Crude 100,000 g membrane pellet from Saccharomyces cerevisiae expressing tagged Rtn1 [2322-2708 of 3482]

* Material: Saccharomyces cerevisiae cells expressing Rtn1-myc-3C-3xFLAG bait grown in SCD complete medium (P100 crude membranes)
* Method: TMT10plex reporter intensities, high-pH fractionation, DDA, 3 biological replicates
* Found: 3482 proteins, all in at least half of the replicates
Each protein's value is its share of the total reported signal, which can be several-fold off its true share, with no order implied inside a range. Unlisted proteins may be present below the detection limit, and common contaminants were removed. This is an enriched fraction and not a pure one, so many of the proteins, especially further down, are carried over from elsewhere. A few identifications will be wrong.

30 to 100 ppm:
* ABD1 mRNA cap guanine-N(7) methyltransferase	usual location: nucleus
* AGP2 General amino acid permease AGP2	usual location: membrane
* AIM10 Probable proline--tRNA ligase, mitochondrial	usual location: mitochondrion
* AIM2 Protein AIM2	usual location: cytoplasm
* AIM25 Altered inheritance rate of mitochondria protein 25	usual location: mitochondrion
* AIM29 Altered inheritance rate of mitochondria protein 29	usual location: cytoplasm
* AIM36 Altered inheritance of mitochondria protein 36, mitochondrial	usual location: mitochondrion
* AIM44 Altered inheritance of mitochondria protein 44	usual location: bud neck
* ALF1 Tubulin-specific chaperone B	usual location: cytoplasm and cytoskeleton
* ALG7 UDP-N-acetylglucosamine--dolichyl-phosphate N-acetylglucosaminephosphotransferase	usual location: endoplasmic reticulum
* ALK1 Serine/threonine-protein kinase Haspin homolog ALK1
* ALT2 Inactive alanine aminotransferase	usual location: cytoplasm and nucleus
* APJ1 J domain-containing protein APJ1	usual location: cytoplasm and nucleus
* ARH1 Probable NADPH:adrenodoxin oxidoreductase, mitochondrial	usual location: mitochondrion
* ARK1 Actin-regulating kinase 1	usual location: cytoplasm and cytoskeleton
* ARL1 ADP-ribosylation factor-like protein 1	usual location: Golgi
* ARL3 ADP-ribosylation factor-like protein 3	usual location: Golgi
* ARP8 Actin-like protein ARP8	usual location: nucleus and cytoplasm
* ART5 Arrestin-related trafficking adapter 5
* AST2 Protein AST2
* ATG11 Autophagy-related protein 11	usual location: preautophagosomal structure membrane and vacuole
* ATG13 Autophagy-related protein 13	usual location: cytoplasm and preautophagosomal structure
* ATG8 Autophagy-related protein 8	usual location: cytoplasmic vesicle and cvt vesicle membrane
* ATP10 Mitochondrial ATPase complex subunit ATP10	usual location: mitochondrion
* ATP12 Protein ATP12, mitochondrial	usual location: mitochondrion
* ATP16 ATP synthase subunit delta, mitochondrial	usual location: mitochondrion
* ATX1 Copper chaperone ATX1	usual location: cytoplasm
* AVL9 Late secretory pathway protein AVL9	usual location: cytoplasm
* AVT4 Vacuolar amino acid transporter 4	usual location: vacuole
* AXL2 Axial budding pattern protein 2	usual location: cell membrane
* BAT2 Branched-chain-amino-acid aminotransferase, cytosolic	usual location: cytoplasm
* BBP1 Spindle pole component BBP1	usual location: cytoplasm and cytoskeleton
* BCH2 Protein BCH2	usual location: Golgi
* BNA1 3-hydroxyanthranilate 3,4-dioxygenase	usual location: cytoplasm and nucleus
* BNR1 BNI1-related protein 1
* BOL1 BolA-like protein 1	usual location: mitochondrion
* BPH1 Beige protein homolog 1	usual location: cytoplasm and membrane
* BRN1 Condensin complex subunit 2	usual location: nucleus and cytoplasm
* BSD2 Metal homeostatis protein BSD2	usual location: endoplasmic reticulum and vacuole
* BST1 GPI inositol-deacylase	usual location: endoplasmic reticulum
* BUD9 Bud site selection protein 9	usual location: cell membrane and bud neck
* BUR2 Protein BUR2	usual location: nucleus
* CAB1 Pantothenate kinase CAB1	usual location: cytoplasm and nucleus
* CAF4 CCR4-associated factor 4	usual location: mitochondrion
* CBF1 Centromere-binding protein 1	usual location: nucleus and mitochondrion
* CBP4 Assembly factor CBP4	usual location: mitochondrion
* CCE1 Cruciform cutting endonuclease 1, mitochondrial	usual location: mitochondrion
* CDC23 Anaphase-promoting complex subunit CDC23	usual location: nucleus and chromosome
* CDC34 Ubiquitin-conjugating enzyme E2-34 kDa	usual location: cytoplasm and nucleus
* CDC7 Cell division control protein 7
* CEG1 mRNA-capping enzyme subunit alpha	usual location: nucleus
* CGI121 EKC/KEOPS complex subunit CGI121	usual location: nucleus and chromosome
* CIN2 Tubulin-specific chaperone C	usual location: cytoplasm and cytoskeleton
* CKS1 Cyclin-dependent kinases regulatory subunit
* CMK1 Calcium/calmodulin-dependent protein kinase I
* COB Cytochrome b	usual location: mitochondrion
* COG5 Conserved oligomeric Golgi complex subunit 5	usual location: Golgi
* COQ2 4-hydroxybenzoate polyprenyltransferase, mitochondrial	usual location: mitochondrion
* COQ3 Ubiquinone biosynthesis O-methyltransferase, mitochondrial	usual location: mitochondrion
* COX14 Cytochrome c oxidase assembly protein COX14	usual location: mitochondrion
* COX4 Cytochrome c oxidase subunit 4, mitochondrial	usual location: mitochondrion
* CRZ1 Transcriptional regulator CRZ1	usual location: nucleus and cytoplasm
* CSM1 Monopolin complex subunit CSM1	usual location: nucleus and nucleolus
* CTR86 Ataxin-10 homolog	usual location: cytoplasm
* CWC15 Pre-mRNA-splicing factor CWC15	usual location: nucleus
* CWC21 Pre-mRNA-splicing factor CWC21	usual location: cytoplasm and nucleus
* CWC27 Peptidyl-prolyl isomerase CWC27	usual location: cytoplasm and nucleus
* CYC1 Cytochrome c isoform 1	usual location: mitochondrion
* CYT1 Cytochrome c1, heme protein, mitochondrial	usual location: mitochondrion
* DAL81 Transcriptional activator protein DAL81	usual location: nucleus
* DCS2 Inactive diphosphatase DCS2	usual location: cytoplasm and perinuclear region
* DEG1 tRNA pseudouridine(38/39) synthase	usual location: nucleus
* DET1 Broad-range acid phosphatase DET1	usual location: cytoplasm and nucleus
* DOS2 Protein DOS2
* DPH6 Diphthine--ammonia ligase	usual location: cytoplasm
* DRE2 Fe-S cluster assembly protein DRE2	usual location: cytoplasm and mitochondrion
* DSK2 Ubiquitin domain-containing protein DSK2	usual location: nucleus
* DSS1 Exoribonuclease II, mitochondrial	usual location: mitochondrion
* DUG2 Probable di- and tripeptidase DUG2	usual location: cytoplasm and nucleus
* EAF7 Chromatin modification-related protein EAF7	usual location: nucleus
* ECM25 Protein ECM25	usual location: cytoplasm
* EFM4 Protein-lysine N-methyltransferase EFM4	usual location: cytoplasm
* EMI2 Putative glucokinase-2	usual location: cytoplasm
* EMP65 Endoplasmic reticulum membrane protein 65	usual location: endoplasmic reticulum and mitochondrion
* ENV10 SRP-independent targeting protein 2	usual location: endoplasmic reticulum
* ENV9 Probable oxidoreductase ENV9	usual location: lipid droplet and membrane
* ERV2 FAD-linked sulfhydryl oxidase ERV2	usual location: endoplasmic reticulum
* ETP1 RING finger protein ETP1	usual location: cytoplasm
* FAF1 Protein FAF1	usual location: nucleus and nucleolus
* FAT1 Very long-chain fatty acid transport protein	usual location: lipid droplet and cell membrane
* FES1 Hsp70 nucleotide exchange factor FES1	usual location: cytoplasm
* FET4 Low-affinity Fe(2+) transport protein	usual location: membrane
* FHL1 Pre-rRNA-processing protein FHL1	usual location: nucleus
* FIR1 Factor interacting with REF2	usual location: bud neck
* FKH2 Fork head protein homolog 2	usual location: nucleus and cytoplasm
* FMC1 ATP synthase assembly factor FMC1, mitochondrial	usual location: mitochondrion
* FRE6 Ferric reductase transmembrane component 6	usual location: vacuole
* FRQ1 Calcium-binding protein NCS-1	usual location: bud membrane
* FRT1 Protein HPH1	usual location: endoplasmic reticulum
* FSH1 Family of serine hydrolases 1	usual location: cytoplasm and nucleus
* FYV4 Small ribosomal subunit protein mS41	usual location: mitochondrion
* GAL83 SNF1 protein kinase subunit beta-3	usual location: cytoplasm and nucleus
* GCY1 Glycerol 2-dehydrogenase (NADP(+))	usual location: cytoplasm
* GDS1 Protein GDS1
* GIS1 Transcriptional activator/repressor GIS1	usual location: nucleus
* GIS4 Protein GIS4	usual location: cytoplasm
* GLE1 mRNA export factor GLE1	usual location: nucleus and nuclear pore complex
* GLO1 Glyoxalase I
* GMH1 Protein GMH1	usual location: Golgi and endoplasmic reticulum
* GND2 6-phosphogluconate dehydrogenase, decarboxylating 2
* GPB2 Guanine nucleotide-binding protein subunit beta 2	usual location: cytoplasm and mitochondrion
* GPI10 GPI mannosyltransferase 3	usual location: endoplasmic reticulum
* GPI15 Phosphatidylinositol N-acetylglucosaminyltransferase subunit GPI15	usual location: membrane
* GPR1 G protein-coupled receptor GPR1	usual location: cell membrane
* GRR1 SCF E3 ubiquitin ligase complex F-box protein GRR1	usual location: membrane
* GSH1 Glutamate--cysteine ligase
* HEM13 Oxygen-dependent coproporphyrinogen-III oxidase	usual location: cytoplasm
* HFA1 Acetyl-CoA carboxylase, mitochondrial	usual location: mitochondrion
* HFI1 SAGA complex subunit HFI1	usual location: nucleus
* HIT1 Protein HIT1
* HOT13 Helper of Tim protein 13	usual location: mitochondrion
* HRD1 ERAD-associated E3 ubiquitin-protein ligase HRD1	usual location: endoplasmic reticulum
* HSE1 Class E vacuolar protein-sorting machinery protein HSE1	usual location: endosome membrane
* HUA2 Protein HUA2	usual location: cytoplasm
* HUT1 UDP-galactose transporter homolog 1	usual location: endoplasmic reticulum
* HXT3 Low-affinity glucose transporter HXT3	usual location: membrane
* IES2 Ino eighty subunit 2	usual location: nucleus
* IKS1 Probable serine/threonine-protein kinase IKS1
* IMD2 Inosine-5'-monophosphate dehydrogenase 2	usual location: cytoplasm
* INA22 Inner membrane assembly complex subunit 22	usual location: mitochondrion
* INN1 Ingression protein 1	usual location: bud neck
* IOC3 ISWI one complex protein 3	usual location: nucleus
* IOC4 ISWI one complex protein 4	usual location: nucleus
* IRC20 Uncharacterized ATP-dependent helicase IRC20	usual location: nucleus
* ISY1 Pre-mRNA-splicing factor ISY1	usual location: cytoplasm and nucleus
* IZH2 ADIPOR-like receptor IZH2	usual location: membrane
* JSN1 Protein JSN1
* KAP120 Importin beta-like protein KAP120	usual location: cytoplasm and nucleus
* KCS1 Inositol hexakisphosphate kinase 1	usual location: cytoplasm
* KEI1 Inositol phosphorylceramide synthase regulatory subunit KEI1	usual location: Golgi
* KIP3 Kinesin-like protein KIP3	usual location: cytoplasm and cytoskeleton
* KKQ8 Probable serine/threonine-protein kinase KKQ8	usual location: cytoplasm
* LCB3 Dihydrosphingosine 1-phosphate phosphatase LCB3	usual location: endoplasmic reticulum
* LIP2 Octanoyltransferase, mitochondrial	usual location: mitochondrion
* LOA1 Lysophosphatidic acid:oleoyl-CoA acyltransferase 1	usual location: lipid droplet and endoplasmic reticulum
* LSB6 Phosphatidylinositol 4-kinase LSB6	usual location: cell membrane and vacuole
* LST4 Protein LST4
* LTV1 Protein LTV1	usual location: nucleus and cytoplasm
* LYS21 Homocitrate synthase, mitochondrial	usual location: mitochondrion
* MAD1 Spindle assembly checkpoint component MAD1	usual location: nucleus
* MAG1 DNA-3-methyladenine glycosylase	usual location: nucleus
* MAG2 E3 ubiquitin-protein ligase MAG2	usual location: cytoplasm
* MAK10 N-alpha-acetyltransferase 35, NatC auxiliary subunit	usual location: cytoplasm
* MBP1 Transcription factor MBP1	usual location: nucleus
* MCD1 Sister chromatid cohesion protein 1	usual location: nucleus and chromosome
* MCM7 DNA replication licensing factor MCM7	usual location: cytoplasm and nucleus
* MDH1 Malate dehydrogenase, mitochondrial	usual location: mitochondrion
* MDM1 Structural protein MDM1	usual location: cytoplasm
* MDV1 Mitochondrial division protein 1	usual location: mitochondrion
* MED4 Mediator of RNA polymerase II transcription subunit 4	usual location: nucleus
* MGL2 Monoacylglycerol lipase
* MIC12 MICOS complex subunit MIC12	usual location: mitochondrion
* MLF3 Protein MLF3	usual location: cytoplasm
* MNL1 ER degradation-enhancing alpha-mannosidase-like protein 1	usual location: endoplasmic reticulum
* MOB1 DBF2 kinase activator protein MOB1	usual location: cytoplasm and nucleus
* MPE1 Protein MPE1	usual location: nucleus
* MPS2 Monopolar spindle protein 2	usual location: nucleus and cytoplasm
* MPT5 Suppressor protein MPT5	usual location: cytoplasm
* MRH4 ATP-dependent RNA helicase MRH4, mitochondrial	usual location: mitochondrion
* MRPS9 Small ribosomal subunit protein uS9m	usual location: mitochondrion
* MRS4 Mitochondrial RNA-splicing protein MRS4	usual location: mitochondrion
* MRX9 MIOREX complex component 9	usual location: mitochondrion
* MSB2 Signaling mucin MSB2	usual location: cell membrane
* MSD1 Aspartate--tRNA ligase, mitochondrial	usual location: mitochondrion
* MSF1 Phenylalanine--tRNA ligase, mitochondrial	usual location: mitochondrion
* MSK1 Lysine--tRNA ligase, mitochondrial	usual location: mitochondrion
* MSP1 Outer mitochondrial transmembrane helix translocase	usual location: mitochondrion and peroxisome
* MST1 Threonine--tRNA ligase, mitochondrial	usual location: mitochondrion
* MSY1 Tyrosine--tRNA ligase, mitochondrial	usual location: mitochondrion
* MTC5 Maintenance of telomere capping protein 5	usual location: vacuole
* MTR2 mRNA transport regulator MTR2	usual location: nucleus
* MTW1 Kinetochore-associated protein MTW1	usual location: chromosome and centromere
* MUD2 Splicing factor MUD2
* MUP1 High-affinity methionine permease	usual location: membrane
* NAS6 Probable 26S proteasome regulatory subunit p28
* NGR1 Negative growth regulatory protein NGR1
* NHP10 Non-histone protein 10	usual location: nucleus
* NIT3 Omega-amidase NIT3
* NPP1 Ectonucleotide pyrophosphatase/phosphodiesterase 1	usual location: membrane
* NSE4 Non-structural maintenance of chromosome element 4	usual location: nucleus
* NUF2 Kinetochore protein NUF2	usual location: nucleus and chromosome
* NUP85 Nucleoporin NUP85	usual location: nucleus and nuclear pore complex
* NUR1 Nuclear rim protein 1	usual location: nucleus
* OPY2 Protein OPY2	usual location: cell membrane and vacuole
* ORC3 Origin recognition complex subunit 3	usual location: nucleus
* ORC4 Origin recognition complex subunit 4	usual location: nucleus
* ORC6 Origin recognition complex subunit 6	usual location: nucleus
* OST2 Dolichyl-diphosphooligosaccharide--protein glycosyltransferase subunit OST2	usual location: endoplasmic reticulum
* OST6 Dolichyl-diphosphooligosaccharide--protein glycosyltransferase subunit OST6	usual location: endoplasmic reticulum
* PAH1 Phosphatidic acid phosphohydrolase 1	usual location: cytoplasm and nucleus
* PAN2 PAN2-PAN3 deadenylation complex catalytic subunit PAN2	usual location: cytoplasm
* PDE2 3',5'-cyclic-nucleotide phosphodiesterase 2
* PER1 Protein PER1	usual location: endoplasmic reticulum
* PET54 Protein PET54	usual location: mitochondrion
* PET8 Putative mitochondrial carrier protein PET8	usual location: mitochondrion
* PEX15 Peroxisomal membrane protein PEX15	usual location: peroxisome and endoplasmic reticulum
* PEX22 Peroxisome assembly protein 22	usual location: peroxisome
* PEX31 Peroxisomal membrane protein PEX31	usual location: peroxisome
* PFA4 Palmitoyltransferase PFA4	usual location: endoplasmic reticulum
* PFD1 Prefoldin subunit 1	usual location: cytoplasm
* PGC1 Phosphatidylglycerol phospholipase C	usual location: mitochondrion and lipid droplet
* PHM7 Phosphate metabolism protein 7	usual location: cell membrane
* PHO23 Transcriptional regulatory protein PHO23	usual location: nucleus
* PHO4 Phosphate system positive regulatory protein PHO4	usual location: cytoplasm and nucleus
* PIF1 ATP-dependent DNA helicase PIF1	usual location: nucleus and nucleolus
* PIH1 Protein interacting with Hsp90 1	usual location: cytoplasm and nucleus
* PIN2 [PSI+] induction protein 2	usual location: membrane
* PKH2 Serine/threonine-protein kinase PKH2	usual location: nucleus and cytoplasm
* PMA2 Plasma membrane ATPase 2	usual location: cell membrane
* POL31 DNA polymerase delta small subunit	usual location: nucleus
* POP2 Poly(A) ribonuclease POP2	usual location: cytoplasm and nucleus
* PRM8 Pheromone-regulated membrane protein 8	usual location: membrane and endoplasmic reticulum
* PRO1 Glutamate 5-kinase	usual location: cytoplasm
* PRP22 Pre-mRNA-splicing factor ATP-dependent RNA helicase PRP22	usual location: nucleus
* PRP39 Pre-mRNA-processing factor 39	usual location: nucleus
* PRP6 Pre-mRNA-splicing factor 6	usual location: nucleus
* PRP9 Pre-mRNA-splicing factor PRP9	usual location: nucleus
* PSD2 Phosphatidylserine decarboxylase proenzyme 2	usual location: Golgi and endosome membrane
* PSP1 Protein PSP1	usual location: cytoplasm and mitochondrion
* PTM1 Membrane protein PTM1	usual location: Golgi and early endosome membrane
* PUF2 mRNA-binding protein PUF2	usual location: cytoplasm
* PUP3 Proteasome subunit beta type-3	usual location: cytoplasm and nucleus
* PXL1 Paxillin-like protein 1
* PXP1 2-hydroxyacyl-CoA lyase	usual location: cytoplasm and peroxisome
* RAD53 Serine/threonine-protein kinase RAD53	usual location: nucleus
* RAD59 DNA repair protein RAD59	usual location: nucleus
* RBA50 RNA polymerase II-associated protein RBA50	usual location: cytoplasm
* RCN2 Regulator of calcineurin 2	usual location: cytoplasm
* RDS3 Pre-mRNA-splicing factor RDS3	usual location: nucleus
* REP2 Partitioning protein REP2	usual location: nucleus
* RFT1 Man(5)GlcNAc(2)-PP-dolichol translocation protein RFT1	usual location: endoplasmic reticulum
* RGA1 Rho-type GTPase-activating protein 1
* RGP1 Guanine nucleotide exchange factor subunit RGP1	usual location: Golgi
* RIB1 GTP cyclohydrolase-2
* RIM1 Single-stranded DNA-binding protein RIM1, mitochondrial	usual location: mitochondrion
* RIM20 pH-response regulator protein palA/RIM20	usual location: cytoplasm and nucleus
* RLF2 Chromatin assembly factor 1 subunit A	usual location: nucleus
* RMD9 RNA-binding protein RMD9, mitochondrial	usual location: mitochondrion
* RME1 Zinc finger protein RME1	usual location: nucleus
* RNH1 Ribonuclease H
* RNH202 Ribonuclease H2 subunit B	usual location: nucleus
* RNH70 RNA exonuclease 1	usual location: nucleus
* ROD1 Protein ROD1	usual location: membrane
* RPB11 DNA-directed RNA polymerase II subunit RPB11	usual location: nucleus
* RPB3 DNA-directed RNA polymerase II subunit RPB3	usual location: nucleus
* RPC82 DNA-directed RNA polymerase III subunit RPC3	usual location: cytoplasm and nucleus
* RPL33A Large ribosomal subunit protein eL33A	usual location: cytoplasm
* RPN10 26S proteasome regulatory subunit RPN10
* RQT4 RQC trigger complex subunit RQT4	usual location: cytoplasm and cytosol
* RRT8 Outer spore wall protein RRT8	usual location: prospore membrane and lipid droplet
* RSA1 Ribosome assembly 1 protein	usual location: nucleus
* RSM27 Small ribosomal subunit protein mS33	usual location: mitochondrion
* RTK1 Probable serine/threonine-protein kinase RTK1
* RTS2 Zinc finger protein RTS2	usual location: nucleus
* RTT106 Histone chaperone RTT106	usual location: nucleus and chromosome
* SAC3 Nuclear mRNA export protein SAC3	usual location: nucleus
* SAM35 Sorting assembly machinery 35 kDa subunit	usual location: mitochondrion
* SAS4 Something about silencing protein 4	usual location: nucleus
* SAT4 Serine/threonine-protein kinase HAL4/SAT4
* SCD5 Protein SCD5	usual location: membrane
* SCP1 Transgelin	usual location: cytoplasm and cytoskeleton
* SCS22 Vesicle-associated membrane protein-associated protein SCS22	usual location: membrane
* SCS3 Acyl-coenzyme A diphosphatase SCS3	usual location: endoplasmic reticulum
* SDH5 Succinate dehydrogenase assembly factor 2, mitochondrial	usual location: mitochondrion
* SEC11 Signal peptidase complex catalytic subunit SEC11	usual location: endoplasmic reticulum
* SEN34 tRNA-splicing endonuclease subunit SEN34	usual location: nucleus and endomembrane system
* SFH1 Chromatin structure-remodeling complex subunit SFH1	usual location: nucleus
* SFL1 Flocculation suppression protein	usual location: nucleus
* SHQ1 Protein SHQ1	usual location: nucleus
* SKN1 Beta-glucan synthesis-associated protein SKN1	usual location: membrane
* SLG1 Protein SLG1	usual location: cell membrane
* SLI15 Inner centromere protein SLI15	usual location: nucleus and cytoplasm
* SLY41 Uncharacterized transporter SLY41	usual location: membrane
* SMD3 Small nuclear ribonucleoprotein Sm D3	usual location: cytoplasm and cytosol
* SMT3 Ubiquitin-like protein SMT3
* SNA3 Protein SNA3	usual location: membrane and late endosome membrane
* SNC1 Synaptobrevin homolog 1	usual location: endomembrane system
* SNF7 Vacuolar-sorting protein SNF7	usual location: cytoplasm and endosome membrane
* SNX41 Sorting nexin-41	usual location: prevacuolar compartment and endosome
* SOK1 Protein SOK1	usual location: nucleus
* SPC105 Outer kinetochore KNL1 complex subunit SPC105	usual location: nucleus and chromosome
* SPC97 Spindle pole body component SPC97	usual location: nucleus and cytoplasm
* SPT23 Protein SPT23
* SRY1 L-threo-3-hydroxyaspartate ammonia-lyase
* SSH4 Protein SSH4	usual location: vacuole and endosome membrane
* SSL1 General transcription and DNA repair factor IIH subunit SSL1	usual location: nucleus
* SSL2 General transcription and DNA repair factor IIH helicase/translocase subunit XPB/SSL2	usual location: nucleus
* STE5 Protein STE5	usual location: cytoplasm
* STE7 Serine/threonine-protein kinase STE7
* STP1 Transcription factor STP1	usual location: cell membrane and nucleus
* SWD3 COMPASS component SWD3	usual location: nucleus and chromosome
* SWI1 SWI/SNF chromatin-remodeling complex subunit SWI1	usual location: nucleus
* SWI4 Regulatory protein SWI4
* SYT1 Arf guanine nucleotide exchange factor SYT1	usual location: cytoplasm
* TAE1 Alpha N-terminal protein methyltransferase 1	usual location: cytoplasm
* TAF14 Transcription initiation factor TFIID subunit 14	usual location: nucleus
* TAF9 SAGA complex/transcription factor TFIID complex subunit TAF9	usual location: nucleus
* TAH18 NADPH-dependent diflavin oxidoreductase 1	usual location: cytoplasm and mitochondrion
* TEL2 Telomere length regulation protein TEL2	usual location: nucleus and chromosome
* TFB1 General transcription and DNA repair factor IIH subunit TFB1	usual location: nucleus
* TFC1 Transcription factor tau 95 kDa subunit	usual location: nucleus
* TFC7 Transcription factor tau 55 kDa subunit	usual location: nucleus
* TFG2 Transcription initiation factor IIF subunit beta	usual location: nucleus
* TGL5 Triacylglycerol lipase 5	usual location: lipid droplet
* THP2 THO complex subunit THP2	usual location: nucleus
* TIM11 ATP synthase subunit e, mitochondrial	usual location: mitochondrion
* TIM18 Mitochondrial import inner membrane translocase subunit TIM18	usual location: mitochondrion
* TIM22 Mitochondrial import inner membrane translocase subunit TIM22	usual location: mitochondrion
* TIP41 Type 2A phosphatase activator TIP41	usual location: cytoplasm and nucleus
* TMA17 Translation machinery-associated protein 17	usual location: cytoplasm and nucleus
* TOF2 Topoisomerase 1-associated factor 2	usual location: nucleus
* TPO1 Polyamine transporter 1	usual location: cell membrane
* TPO2 Polyamine transporter 2	usual location: cell membrane
* TRI1 Protein TRI1	usual location: cytoplasm and nucleus
* TRK1 High-affinity potassium transport protein	usual location: membrane
* TRL1 tRNA ligase
* TRM732 tRNA (32-2'-O)-methyltransferase regulator TRM732	usual location: cytoplasm
* TRM82 tRNA (guanine-N(7)-)-methyltransferase non-catalytic subunit TRM82	usual location: nucleus
* TYR1 Prephenate dehydrogenase [NADP(+)]
* UBC9 SUMO-conjugating enzyme UBC9	usual location: nucleus
* UBX5 UBX domain-containing protein 5	usual location: nucleus and cytoplasm
* UFD4 Ubiquitin fusion degradation protein 4
* UGO1 Mitochondrial fusion and transport protein UGO1	usual location: mitochondrion
* UTR4 Enolase-phosphatase E1	usual location: cytoplasm and nucleus
* VAM3 Syntaxin VAM3	usual location: vacuole
* VAM6 Vacuolar morphogenesis protein 6	usual location: vacuole
* VHS3 Phosphopantothenoylcysteine decarboxylase subunit VHS3
* VIR1 Protein virilizer	usual location: cytoplasm and nucleus
* VMA22 Vacuolar ATPase assembly protein VMA22
* VMA7 V-type proton ATPase subunit F	usual location: vacuole
* VPS27 Vacuolar protein sorting-associated protein 27	usual location: endosome membrane
* VPS30 Vacuolar protein sorting-associated protein 30	usual location: endosome membrane and vacuole
* VTA1 Vacuolar protein sorting-associated protein VTA1	usual location: cytoplasm and endosome membrane
* VTS1 RNA-binding protein VTS1	usual location: cytoplasm and cytosol
* WAR1 Weak acid resistance protein 1	usual location: nucleus
* WSC2 Cell wall integrity and stress response component 2	usual location: cell membrane
* YAP1 AP-1-like transcription factor YAP1	usual location: nucleus and cytoplasm
* YAP3 AP-1-like transcription factor YAP3	usual location: cytoplasm and nucleus
* YBL086C Uncharacterized protein YBL086C
* YBR071W Uncharacterized protein YBR071W
* YBR220C Uncharacterized membrane protein YBR220C	usual location: membrane
* YBR238C RNA-binding protein RMD9-like, mitochondrial	usual location: mitochondrion
* YCG1 Condensin complex subunit 3	usual location: nucleus and cytoplasm
* YDL157C Uncharacterized protein YDL157C, mitochondrial	usual location: mitochondrion
* YDL180W Uncharacterized membrane protein YDL180W	usual location: vacuole
* YDR222W SVF1-like protein YDR222W	usual location: cytoplasm
* YEA6 Mitochondrial nicotinamide adenine dinucleotide transporter 2	usual location: mitochondrion
* YER034W Uncharacterized protein YER034W
* YER079W Uncharacterized protein YER079W
* YER134C Putative magnesium-dependent phosphatase YER134C	usual location: cytoplasm and nucleus
* YGP1 Protein YGP1	usual location: secreted
* YGR210C Uncharacterized GTP-binding protein YGR210C
* YHC1 U1 small nuclear ribonucleoprotein C	usual location: nucleus
* YHR112C Uncharacterized trans-sulfuration enzyme YHR112C
* YIF1 Protein transport protein YIF1	usual location: endoplasmic reticulum and Golgi
* YIL077C PUP1 protein homolog	usual location: mitochondrion
* YJL193W Uncharacterized transporter YJL193W	usual location: membrane
* YJR124C Uncharacterized membrane protein YJR124C	usual location: membrane
* YJU2 Splicing factor YJU2	usual location: nucleus
* YKL023W Uncharacterized protein YKL023W	usual location: cytoplasm
* YKL091C CRAL-TRIO domain-containing protein YKL091C
* YLR326W Uncharacterized membrane protein YLR326W	usual location: membrane
* YMR253C Uncharacterized membrane protein YMR253C	usual location: membrane
* YMR265C Uncharacterized protein YMR265C
* YNL193W Uncharacterized protein YNL193W
* YNL234W Uncharacterized globin-like protein YNL234W
* YNR040W Uncharacterized protein YNR040W
* YPR022C Zinc finger protein YPR022C	usual location: cytoplasm and nucleus
* YPR063C Uncharacterized protein YPR063C	usual location: endoplasmic reticulum
* YPT11 GTP-binding protein YPT11	usual location: endoplasmic reticulum and bud tip
* YRB30 Ran-specific GTPase-activating protein 30	usual location: cytoplasm and nucleus
* YSC83 UPF0744 protein YSC83	usual location: mitochondrion
* YTA6 Probable 26S proteasome subunit YTA6
* YUR1 Probable mannosyltransferase YUR1	usual location: Golgi
* ZRC1 Vacuolar zinc transporter ZRC1	usual location: vacuole
* ZRG17 Protein ZRG17	usual location: endoplasmic reticulum
* ZRT1 Zinc-regulated transporter 1	usual location: membrane